# Drosophila melanogaster Rpt1, 26S proteasome regulatory subunit 7

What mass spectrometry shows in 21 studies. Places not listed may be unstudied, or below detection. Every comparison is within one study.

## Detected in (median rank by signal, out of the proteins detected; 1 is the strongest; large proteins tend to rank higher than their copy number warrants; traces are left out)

- embryo	#120 of 1600 (1 study)
- S2R+ cells	#220 of 4200 (1 study)
- prepupa	#310 of 6900 (1 study)
- testis	#290 of 5700 (1 study)
- larva	#350 of 5100 (2 studies, 240 to 460)
- S2 cells (Drosophila melanogaster with Cricket paralysis virus)	#270 of 1400 (1 study)
- S2 cells	#280 of 1400 (1 study)
- head	#580 of 5300 (3 studies, 420 to 1300)
- whole body	#550 of 3100 (3 studies, 360 to 690)
- flight muscle	#470 of 2200 (1 study)
- trachea	#260 of 700 (1 study)
- midgut	#530 of 1900 (2 studies, 400 to 670)
- male accessory gland	#470 of 1500 (1 study)
- female reproductive tract	#610 of 1700 (1 study)

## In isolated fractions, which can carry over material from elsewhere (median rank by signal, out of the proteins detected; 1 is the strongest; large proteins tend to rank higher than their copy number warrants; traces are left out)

- L2-4 cells, cytoplasm	#280 of 3300 (1 study)
- L2-4 cells, membranes	#410 of 3900 (1 study)
- S2 cells, lipid droplets	#430 of 4100 (1 study)
- brain, mitochondria	#340 of 2000 (1 study)
- L2-4 cells, soluble nuclear extract	#620 of 3800 (1 study)
- L2-4 cells, final pellet	#780 of 3300 (1 study)
- L2-4 cells, chromatin	#850 of 3400 (1 study)

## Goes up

- P. entomophila infection (6 h) vs uninfected, in dissected guts of adult male Drosophila melanogaster: 1.6-fold (n=5)
- P. entomophila infection (16 h) vs uninfected, in dissected guts of adult male Drosophila melanogaster: 1.8-fold (n=5)
- P. entomophila infection (16 h) vs uninfected, in dissected guts of adult female Drosophila melanogaster: 1.7-fold (n=5)
- salm knockdown vs wild type, in indirect flight muscles of adult Drosophila melanogaster: 1.7-fold (n=2)

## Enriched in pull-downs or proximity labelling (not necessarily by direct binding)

- GFP-Muskelin pull-down vs non-transgenic control pull-down, in anti-GFP pull-downs from 0-2 hour old Drosophila melanogaster embryos: quantified only in GFP-Muskelin (n=2)